# Mus musculus Diacylglycerol lipase-alpha (Dagla)

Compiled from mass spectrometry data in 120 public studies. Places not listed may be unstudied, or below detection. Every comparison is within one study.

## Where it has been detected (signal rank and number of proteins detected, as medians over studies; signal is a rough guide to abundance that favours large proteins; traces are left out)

• dentate gyrus [#920 of 3800 (2 studies, 860 to 980)]
• cerebellum [#1200 of 4500 (10 studies, middle half 1100 to 1700)]
• Purkinje cells [#1000 of 2600 (1 study)]
• thalamus [#2100 of 8800 (1 study)]
• brain [#2100 of 5800 (31 studies, middle half 1900 to 2600)]
• prefrontal cortex [#2000 of 5600 (4 studies, 1600 to 2700)]
• hippocampus [#1900 of 4900 (30 studies, middle half 1600 to 2300)]
• cerebral cortex [#2400 of 6300 (11 studies, middle half 2200 to 3500)]
• hippocampal neurons [#2700 of 8000 (1 study)]
• frontal cortex [#2300 of 5400 (2 studies, 2100 to 2500)]
• glomeruli [#3300 of 9700 (1 study)]
• cortex [#2600 of 5400 (2 studies, 2100 to 3000)]
• striatum [#2900 of 6100 (6 studies, 1700 to 3600)]
• liver [#3900 of 9600 (2 studies, 2500 to 5300)]
• kidney glomerulus [#4500 of 8800 (1 study)]
• hypothalamus [#4100 of 7100 (3 studies, 4000 to 4800)]
• astrocytes [#4000 of 6200 (1 study)]
• hippocampal graft (Homo sapiens with Mus musculus) [#4500 of 7600 (1 study)]
• kidney [#5300 of 11000 (1 study)]
• retina [#4500 of 7300 (1 study)]
• pancreatic islets [#4900 of 8500 (2 studies, 4300 to 5500)]
• cortical neurons [#6000 of 8600 (1 study)]
• primary neurons [#6200 of 9200 (1 study)]

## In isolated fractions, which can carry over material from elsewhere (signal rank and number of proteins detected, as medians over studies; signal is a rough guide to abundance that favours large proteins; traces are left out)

• cerebral cortex, synaptoneurosomes [#600 of 8600 (1 study)]
• brain, membranes [#440 of 4300 (2 studies, 350 to 540)]
• cerebellum, synaptic membranes [#440 of 3000 (1 study)]
• forebrain, integral membranes [#390 of 1900 (1 study)]
• hippocampus, synaptic membranes [#580 of 2900 (1 study)]
• hippocampus, FACS-sorted mossy fiber synaptosomes [#680 of 2400 (1 study)]
• prefrontal cortex, synaptic membranes [#810 of 3100 (1 study)]
• hippocampus, synaptosomes [#1600 of 6400 (2 studies, 1300 to 1900)]
• cerebral cortex, synaptosomes [#1400 of 4800 (1 study)]

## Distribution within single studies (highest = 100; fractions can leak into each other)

• brain 100, liver 17, kidney 15
• brain 100, kidney 20, liver 19
• brain 100, gonadal adipose tissue 34, subcutaneous white adipose tissue 31, lung 31, down to spleen 18
• cerebellum 100, hippocampus 47, frontal cortex 42, septum 25, down to striatum 21
• fractions of 4T1 cells: 2800 g pellet 100, blebbisomes 80, large extracellular vesicles 79, motile vesicles 51, down to small extracellular vesicles 29

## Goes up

• brain of C57BL/6J mice | 4 weeks vs 1 week of age | 3.2x (n=9)

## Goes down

• cerebellum of adult mice | insulin glargine vs vehicle, in Atm knockout | 2.5x (n=3)

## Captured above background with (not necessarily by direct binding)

• streptavidin pull-downs of biotinylated proteins from cortex of adult mice with astrocyte-specific AAV expression | astrocyte TurboID pull-down vs tdTomato control pull-down, both PBS-injected | 2.5x (n=3)
• streptavidin pull-downs from somatosensory cortex of Sim1-Cre mice (layer 5 PT neurons) | PSD-targeted TurboID vs no TurboID | 2.1x (n=2)
• streptavidin pull-downs of APEX2-biotinylated proteins from the striatum of adult mice with Anxa1-Cre-targeted dopamine axons | Anxa1-Cre APEX2 pull-down vs Cre-negative control, Lrrk2 G2019S vehicle | 8.4x (n=3)
• streptavidin pull-downs of APEX2-biotinylated proteins from the substantia nigra pars compacta of adult mice with Anxa1-Cre-targeted dopamine neurons | Anxa1-Cre APEX2 pull-down vs Cre-negative control, Lrrk2 G2019S vehicle | 9.2x (n=3)

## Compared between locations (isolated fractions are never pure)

• extracellular vesicles from mouse 4T1 breast cancer cells | MoVes vs large EVs | 1.6x lower (n=3)
• Mus musculus | cerebellum vs frontal cortex | 2.3x higher (n=8)
• Mus musculus | kidney vs brain | 6.5x lower (n=2)
• Mus musculus | kidney vs brain | 5.2x lower (n=2)
• Mus musculus | liver vs brain | 6x lower (n=2)
• Mus musculus | liver vs brain | 5.2x lower (n=2)

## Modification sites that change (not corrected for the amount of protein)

• S1032 phosphorylation (Q6WQJ1): cortex of 4-6 week-old mice | TrkC D240A;D242A knock-in vs wild type | 1.8x lower (n=4)
• S1032 phosphorylation (Q6WQJ1): hippocampus of adult male C57BL/6N mice | pilocarpine-induced status epilepticus vs mock treatment, both 4 h after, diazepam given to both | 1.5x lower (n=4)
• S733 phosphorylation (Q6WQJ1): hippocampus of adult male C57BL/6N mice | pilocarpine-induced status epilepticus vs mock treatment, both 4 h after, diazepam given to both | 1.4x lower (n=4)
• S744 phosphorylation (Q6WQJ1): hippocampus of 4-week-old mice | TrkC D240A;D242A knock-in vs wild type | 1.4x higher (n=4)
• S847 phosphorylation (Q6WQJ1): cultured hippocampal neurons from mouse embryos (DIV21) | high KCl (56 mM, 5 min) vs low KCl (5.6 mM, 5 min) | 1.5x higher (n=4)
• S954 phosphorylation (Q6WQJ1): mouse 3T3-L1 adipocytes differentiated in culture | insulin (100 nM, 10 min) vs no insulin, in control cells | quantified only in control insulin (n=6)
• S954 phosphorylation (Q6WQJ1): mouse 3T3-L1 adipocytes differentiated in culture | insulin (100 nM, 10 min) vs no insulin, in MPQ-treated cells | quantified only in MPQ insulin (n=4)
• S954 phosphorylation (Q6WQJ1): mouse 3T3-L1 adipocytes differentiated in culture | insulin (100 nM, 10 min) vs no insulin, in antimycin A-treated cells | 3.2x higher (n=4)
• S954 phosphorylation (Q6WQJ1): mouse 3T3-L1 adipocytes differentiated in culture | TNF vs untreated, both insulin-stimulated | 2.7x lower (n=4)
• S954 phosphorylation (Q6WQJ1): mouse 3T3-L1 adipocytes differentiated in culture | antimycin A vs untreated, both insulin-stimulated | 2x lower (n=4)
• T1025 phosphorylation (Q6WQJ1): brain (anterior left hemisphere) of mice | P301S (PS19) tauopathy model vs wild type | 2.8x higher (n=4)
• T1025 phosphorylation (Q6WQJ1): hippocampus of adult male C57BL/6N mice | pilocarpine-induced status epilepticus vs mock treatment, both 4 h after, diazepam given to both | 1.5x lower (n=4)